## Felis catus NDUFS3 NADH dehydrogenase [ubiquinone] iron-sulfur protein 3, mitochondrial [A0A2I2U833]

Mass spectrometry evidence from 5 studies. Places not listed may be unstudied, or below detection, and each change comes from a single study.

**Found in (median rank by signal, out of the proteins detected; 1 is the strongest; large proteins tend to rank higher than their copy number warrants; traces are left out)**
  brain; no. 100 of 1300 (1 study)
  heart; no. 160 of 530 (1 study)
  renal cortex; no. 440 of 2600 (1 study)
  skeletal muscle; no. 440 of 2100 (1 study)
  renal medulla; no. 530 of 2400 (1 study)
  oocytes; no. 750 of 3200 (1 study)